Title: Methylmalonyl-CoA mutase (Amuc_1984) in Akkermansia muciniphila [B2UNS9]

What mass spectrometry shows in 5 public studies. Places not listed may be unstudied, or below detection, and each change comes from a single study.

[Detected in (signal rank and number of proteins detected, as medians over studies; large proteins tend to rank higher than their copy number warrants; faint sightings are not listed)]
  cultured cells  #66 of 710 (3 studies, 14 to 260)
  feces (Mus musculus with Bacteroides caecimuris with Akkermansia muciniphila)  #1600 of 3900 (1 study)

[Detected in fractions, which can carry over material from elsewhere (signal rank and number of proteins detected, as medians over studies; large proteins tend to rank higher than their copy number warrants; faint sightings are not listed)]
  cultured cells, EV-free supernatant  #37 of 1000 (1 study)

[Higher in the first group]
  feces of gnotobiotic mice colonized with Bacteroides caecimuris | added Akkermansia muciniphila vs Bacteroides caecimuris alone, in control mice | quantified only in wild type, +Akkermansia (n=6)
  feces of gnotobiotic mice colonized with Bacteroides caecimuris | added Akkermansia muciniphila vs Bacteroides caecimuris alone, in Hsp60-deleted mice | quantified only in Hsp60 deletion, +Akkermansia (n=6)

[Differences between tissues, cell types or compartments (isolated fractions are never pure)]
  secreted fractions of Akkermansia muciniphila culture medium | extracellular vesicles vs EV-free supernatant | 57× lower (n=3)